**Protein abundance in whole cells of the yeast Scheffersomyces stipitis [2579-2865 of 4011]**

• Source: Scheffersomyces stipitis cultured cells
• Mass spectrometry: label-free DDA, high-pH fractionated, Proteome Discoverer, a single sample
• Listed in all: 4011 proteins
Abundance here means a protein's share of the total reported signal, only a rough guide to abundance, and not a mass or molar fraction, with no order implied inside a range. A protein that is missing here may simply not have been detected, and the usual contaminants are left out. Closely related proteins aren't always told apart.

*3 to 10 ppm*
ADD1.2 (ATP-dependent DNA helicase); AIM23 (Altered inheritance of mitochondria protein 23, mitochondrial); ALB1 (Ribosome biogenesis protein ALB1); ALG11 (Protein required for asparagine-linked oligosaccharide assembly); ALG7 (Tunicamycin resistance protein); ALG9 (Mannosyltransferase); AMO1 (Amine oxidase); APN2 (AP endonuclease); ARL3 (Putative ADP-ribosylation factor in the carboxypeptidase Y pathway); ARP1 (Centractin-actin-related protein of the dynactin complex); ASH2 (Transcription factor, contains a PHD finger motif); BGL2 (Beta-glucosidase); BGL5 (Beta-glucosidase); BHA1 (Glycosyl hyrolase, family 3-like protein); BIO2 (Biotin synthase); BUD17 (Protein involved in bud site selection); CAN2 (Arginine permease); CHS1 (Chitin synthase); CHT3 (Chitinase 3); CHT4 (Chitinase endochitinase 1); CNH1 (Na+/H+ antiporter); COQ2 (4-hydroxybenzoate polyprenyltransferase, mitochondrial); COX11 (Cytochrome oxidase assembly factor COX11); COX20 (Cytochrome c oxidase assembly protein COX20, mitochondrial); CSH8 (Chitin synthase); CTI6 (PHD domain-containing protein); CYC2 (Protein possibly processed from cytochrome c import factor).
DBP6 (ATP-dependent RNA helicase DBP6); DHR2 (ATP-dependent RNA helicase DHR2 (DEAH-box RNA helicase DHR2) (Helicase JA2)); DLD4 (Mitochondrial lactate ferricytochrome c oxidoreductase); DPP1 (Diacylglycerol pyrophosphate phosphatase); ERG27 (3-keto-steroid reductase); ESS1.2 (Peptidyl-prolyl cis-trans isomerase); FAP1 (FKBP12-associated protein); FAP7 (Adenylate kinase isoenzyme 6 homolog); FCY2 (Putative Cytosine deaminase FCY1); FET5 (GPN-loop GTPase 3); FHL1 (Transcriptional regulator of the forkhead/HNF3 family); FIP1 (Component of a pre-mRNA polyadenylation factor); FMN1 (Riboflavin kinase); GAC1 (Regulatory subunit for phosphoprotein phosphatase type 1 (PP-1)); GEF2 (Chloride channel, possibly voltage gated); GLN32 (Zinc finger transcription factor); GLY2 (Threonine aldolase); GPM1.2 (Phosphoglycerate mutase); GRP3.3 (Dihydroflavonol-4-reductases); GTA2 (Glutamyl-tRNA(Gln) amidotransferase subunit A, mitochondrial); HIR2 (Protein HIR); HMX1 (Heme binding protein); HPA3 (N-acetyltransferase HPA3); ICL1 (Isocitrate lyase); IFG3 (D-aspartate oxidase); IOC4 (Transcription coactivator); IPI1 (Pre-rRNA-processing protein IPI1).
ISA2 (Mitochondrial protein required for iron metabolism); ISC1 (Phospholipase C type enzyme); ISW1.1 (ATPase component of a four subunit chromatin remodeling complex); JAC1 (Molecular chaperone); JIP5 (WD repeat-containing protein JIP5); KRE9 (Cell wall synthesis protein KRE9); LEU5 (Mitochondrial carrier protein); MED7 (Mediator of RNA polymerase II transcription subunit 7); MED9 (Mediator of RNA polymerase II transcription subunit 9); MET8 (Protein involved in the expression of PAPS reductase and sulfite reductase. Also executes last 2 steps in the biosynthesis of sirohaem); MFS42 (MFS transporter); MRH4 (ATP-dependent RNA helicase MRH4, mitochondrial); MSS4 (Phosphatidylinositol-4-phosphate 5-kinase); MXP1 (Metalloexopeptidase); NAR1 (Cytosolic Fe-S cluster assembly factor NAR1); NCS2 (Cytoplasmic tRNA 2-thiolation protein 2); NEP35 (Cytosolic Fe-S cluster assembly factor NEP35); NMD2 (Protein involved in decay of mRNA containing nonsense codons); NOP8 (Putaative nucleolar protein required for 60S ribosome biogenesis); NTA1 (Carbon-nitrogen hydrolase); NTH2 (Trehalase); NUF2 (Myosin-like protein NUF2 (Nuclear filament-containing protein 2) (Nuclear division protein NUF2)); OPS4.1 (Hypothetical GPI-anchored cell wall protein); OYE2.9 (NADPH dehydrogenase); P06396ups (Gelsolin (Chain 28-782)); P10599ups (Thioredoxin (Chain 2-105, N-terminal His tag)- Homo sapiens (Human)); PAN2 (PAN2-PAN3 deadenylation complex catalytic subunit PAN2).
PCD1.1 (Phosphopantothenoylcysteine decarboxylase); PICST_10382 (Zn(2)-C6 fungal-type domain-containing protein); PICST_14973 (P/Homo B domain-containing protein); PICST_1946 (Chromatin modification-related protein EAF1); PICST_23459 (Large ribosomal subunit protein bL34m); PICST_27149 (Gamma-glutamylcyclotransferase); PICST_28943 (zinc_ribbon_10 domain-containing protein); PICST_29560 (Uncharacterized protein); PICST_29697 (Uncharacterized protein); PICST_2999 (ATPase synthesis protein 25); PICST_30061 (DASH complex subunit DAM1); PICST_30373 (Protein that affects bud emergence, intrachromosomal recombination, and nuclear division); PICST_30434 (zf-C2HC5 domain-containing protein); PICST_30516 (C2 domain-containing protein); PICST_30537 (tRNA-binding domain-containing protein); PICST_30611 (Uncharacterized protein); PICST_30636 (UBX domain-containing protein); PICST_30674 (BCNT-C domain-containing protein); PICST_30690 (Uncharacterized protein); PICST_30736 (Uncharacterized protein); PICST_30748 (COX assembly mitochondrial protein); PICST_31817 (Succinate dehydrogenase assembly factor 4, mitochondrial); PICST_31875 (TPR_REGION domain-containing protein); PICST_32340 (RRM domain-containing protein); PICST_32483 (Double-strand break repair protein); PICST_32544 (Uncharacterized protein); PICST_32562 (Uncharacterized protein).
PICST_32971 (Sm domain-containing protein); PICST_33170 (SH3 domain-containing protein); PICST_33211 (Uncharacterized protein); PICST_33229 (Acyl-coenzyme A diphosphatase SCS3); PICST_33238 (Endo/exonuclease/phosphatase domain-containing protein); PICST_33319 (MPN domain-containing protein); PICST_33355 (Sec39 domain-containing protein); PICST_33525 (HTH CENPB-type domain-containing protein); PICST_33573 (Protein YIP); PICST_33622 (Transcription factor Pcc1); PICST_33802 (Uncharacterized protein); PICST_33937 (Uncharacterized protein); PICST_34006 (SPT2 chromatin protein); PICST_34728 (DNA replication complex GINS protein SLD5); PICST_35884 (RRM domain-containing protein); PICST_35948 (Glucosamine 6-phosphate synthetase and asparagine synthase-like protein); PICST_35989 (Cell wall mannoprotein PIR1-like C-terminal domain-containing protein); PICST_36226 (Magnesium transporter); PICST_36316 (t-SNARE coiled-coil homology domain-containing protein); PICST_36402 (Ribosomal protein L1); PICST_36443 (Uncharacterized protein); PICST_36940 (Uncharacterized protein); PICST_37565 (Opaque-phase-specific protein OP4); PICST_38186 (Uncharacterized protein); PICST_38719 (Lactamase_B domain-containing protein); PICST_39360 (GPI-anchored protein with cell wall role); PICST_40600 (Protein-tyrosine kinase).
PICST_40637 (Yae1_N domain-containing protein); PICST_40752 (Chromatin modification-related protein EAF6); PICST_40974 (Trafficking protein particle complex subunit 11 domain-containing protein); PICST_41175 (Calcium/calmodulin-dependent protein kinase); PICST_41434 (Sybindin-like protein); PICST_41758 (Transcription initiation factor IIE subunit beta); PICST_42375 (Uncharacterized protein); PICST_43079 (Transcription regulator); PICST_43184 (Ribosomal RNA-processing protein 42); PICST_43636 (Adenine nucleotide alpha hydrolase); PICST_43698 (Selenoprotein O); PICST_43715 (DUF1751-domain-containing protein); PICST_43881 (Uncharacterized protein); PICST_44059 (Ornithine cyclodeaminase); PICST_44738 (Uncharacterized protein); PICST_47055 (Uncharacterized protein); PICST_48462 (RRM domain-containing protein); PICST_49071 (Oligomycin resistance ATP-dependent permease); PICST_49481 (Uncharacterized protein); PICST_49706 (Uncharacterized protein); PICST_50184 (Uncharacterized protein); PICST_50268 (Uncharacterized protein); PICST_50504 (DUF155 domain-containing protein); PICST_50897 (Alpha-1,2-mannosyltransferase); PICST_51170 (Proteasome assembly chaperone 1); PICST_5172 (Uncharacterized protein); PICST_53137 (Uncharacterized protein).
PICST_53649 (t-SNARE coiled-coil homology domain-containing protein); PICST_53820 (Protein kinase domain-containing protein); PICST_54240 (Serine/threonine kinase); PICST_54532 (Uncharacterized protein); PICST_54662 (Uncharacterized protein); PICST_54680 (CPSF_A domain-containing protein); PICST_55094 (DUF2431 domain-containing protein); PICST_55226 (Serine/threonine-protein phosphatase 2A activator); PICST_55314 (CoA_binding domain-containing protein); PICST_55999 (AP complex subunit sigma); PICST_56002 (ADP-ribosylation factor); PICST_56464 (FeS_assembly_P domain-containing protein); PICST_56574 (PPM-type phosphatase domain-containing protein); PICST_57770 (Uncharacterized protein); PICST_57998 (NFACT-R_1 domain-containing protein); PICST_58121 (tRNA dihydrouridine synthase); PICST_58482 (RF_PROK_I domain-containing protein); PICST_58795 (Transcription initiation factor TFIID subunit 2); PICST_58961 (CS domain-containing protein); PICST_59041 (Tom37 domain-containing protein); PICST_59902 (Member of the syntaxin family of t-snares); PICST_59994 (Phosphatidate cytidylyltransferase, mitochondrial); PICST_60243 (Uncharacterized protein); PICST_60261 (RF_PROK_I domain-containing protein); PICST_60913 (Hypothetical conserved protein); PICST_60934 (Zn(2)-C6 fungal-type domain-containing protein); PICST_60984 (Vacuolar protein sorting).
PICST_61327 (SWIB domain-containing protein); PICST_61353 (AAA domain-containing protein); PICST_61778 (Exonuclease domain-containing protein); PICST_62699 (GTP-binding protein of the ras superfamily); PICST_64334 (Kinetochore-associated protein); PICST_64595 (SANT domain-containing protein); PICST_65236 (Sulfhydryl oxidase); PICST_65617 (Ribonuclease H2 subunit B); PICST_67049 (Glycine zipper 2TM domain-containing protein); PICST_67096 (Hypopthetical protein); PICST_67678 (Putative tyrosyl-DNA phosphodiesterase); PICST_69820 (Peptidase C19, ubiquitin C-terminal hydrolase 2); PICST_70016 (DUF2183 domain-containing protein); PICST_70031 (ATPase expression protein 2, mitochondrial); PICST_70645 (Peptide transporter); PICST_70819 (DUF1753-domain-containing protein); PICST_72127 (DUS-like FMN-binding domain-containing protein); PICST_72172 (Metallo-beta-lactamase domain-containing protein); PICST_73698 (SAM_MT_RSMB_NOP domain-containing protein); PICST_75818 (RNA polymerase I-specific transcription initiation factor RRN3); PICST_77600 (Putative mitochondrial carrier); PICST_77777 (Protein kinase domain-containing protein); PICST_78610 (Putative mitotic spindle protein); PICST_79644 (TRP_N domain-containing protein); PICST_80809 (Uncharacterized protein); PICST_81358 (RNA helicase); PICST_81668 (Calcofluor resistance).
PICST_81784 (FCP1 homology domain-containing protein); PICST_83025 (Alcohol dehydrogenase-like N-terminal domain-containing protein); PICST_83402 (Non-structural maintenance of chromosomes element 4); PICST_83509 (GOLD domain-containing protein); PICST_83723 (Hydrolase activity); PICST_83851 (Casein kinase II subunit beta); PICST_85054 (Uncharacterized protein); PICST_85057 (Phosphoglycerate mutase); PICST_85155 (General RNA polymerase II transcription factor, TFIIB subunit); PICST_86867 (Large subunit of transcription factor tfIIE); PICST_88869 (GPI-anchored wall transfer protein); PICST_89007 (Uncharacterized protein); PICST_89086 (DNA_mis_repair domain-containing protein); PICST_89184 (Zinc metallo proteinase); PICST_89939 (DUF803 domain membrane protein); PICST_90317 (Protein-serine/threonine kinase); PICST_90468 (Uncharacterized protein); PICST_90675 (Transcription initiation factor TFIID subunit 1); PICST_9444 (DUF1892 domain-containing protein); PIS1 (CDP-diacylglycerol--inositol 3-phosphatidyltransferase); PKH2 (Aspartic proteinase); PLO2 (Structural maintenance of chromosome protein 3 (Sister chromatid cohesion complex Cohesin, subunit SMC3)); PNC1 (NAD(+) salvage pathway protein); PPM2 (Carboxymethyltransferase); PRP1 (Pre-mRNA splicing factor prp1); PRP39 (Pre-mRNA splicing factor); PRS3 (Prolyl-tRNA synthetase, cytoplasmic).
PSF2 (Subunit of GINS complex required for chromosomal DNA replication); RAD7 (Nucleotide excision repair protein); RCF1 (Respiratory supercomplex factor 1, mitochondrial); RDH2 (Short-chain alcohol dehydrogenase retinol dehydrogenase Protochlorophyllide reductase); REX4 (3'-5' exonuclease); ROT2 (Glucosidase II); RPC11 (DNA-directed RNA polymerase subunit); RPC19 (RNA polymerase I and III subunit); RPC25 (Subunit of RNA polymerase III); RPN4 (Hypothetical zinc finger protein); RPO26 (Subunit common to RNA polymerases I, II, and III); RSM27 (Mitochondrial ribosome small subunit component); SAC2 (Suppressor of actin mutation); SAC3 (Protein involved in processes affecting the actin cytoskeleton and mitosis); SAP11 (Member of the AAA ATPase family of proteins); SET1 (Histone-lysine N-methyltransferase, H3 lysine-4 specific); SGE1.2 (MFS domain-containing protein); SIS2.2 (Protein involved in cell cycle control and ion homeostasis); SMP2 (Protein involved in plasmid maintenance, respiration and cell proliferation); SNU114 (ATP dependent RNA helicase and U5 mRNA splicing factor); SPB4 (ATP-dependent rRNA helicase SPB4); SPH1 (Sphingosine kinase, involved in sphingolipid metabolism Lipid transport and metabolism); SPH2 (Sphingosine kinase, involved in sphingolipid metabolism Lipid transport and metabolism); SPT20 (Histone acetyltransferase SAGA complex member); SPT8 (Transcription factor, probable member of histone acetyltransferase SAGA complex); SRB4 (Mediator of RNA polymerase II transcription subunit 17); SRB5 (Mediator of RNA polymerase II transcription subunit 18).
SWR1 (Snf family helicase); TAF47 (TBP-complexed protein (TAF 2)); TFB1 (RNA polymerase II transcription factor B 73 kDa subunit); THI20 (Phosphomethylpyrimidine kinase THI21 (HMP-phosphate kinase) (HMP-P kinase)); TOS1 (Hypothetical beta-1,6-N-acetylglucosaminyltransferase); TOS9 (Gluconate transport-inducing protein required for gluconate-H+ symport); TRK1 (Potassium transport protein); TRM13 (tRNA:m(4)X modification enzyme TRM13); TRS33 (Transport protein particle 33 kDa subunit (TRAPP 33 kDa subunit)); TYR1 (Prephenate dehydrogenase); UMP1 (Proteasome maturation factor); VAN1 (Mannan polymerase I complex VAN1 subunit (M-pol I subunit VAN1) (Vanadate resistance protein)); VCX1.2 (Ca2+/H+ antiporter); YK54 (Altered inheritance rate of mitochondria protein 29); YNT1 (Glucosamine 6-phosphate synthetase); YPT53 (GTP-binding protein of the rab family); YRB30 (Ran-specific GTPase-activating protein 30 (Ran binding protein 30) (RANBP30)).